XP_020945244 – transgelin-2, Sus scrofa

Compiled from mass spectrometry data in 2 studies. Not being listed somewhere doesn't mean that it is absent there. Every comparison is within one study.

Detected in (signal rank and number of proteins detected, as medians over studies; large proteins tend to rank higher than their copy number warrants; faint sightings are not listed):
adenohypophysis — #610 of 2600 (1 study)
liver — #470 of 1500 (1 study)

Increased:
GHR knockout vs wild type [adenohypophysis of 6-month-old pigs]: 1.5-fold (n=4)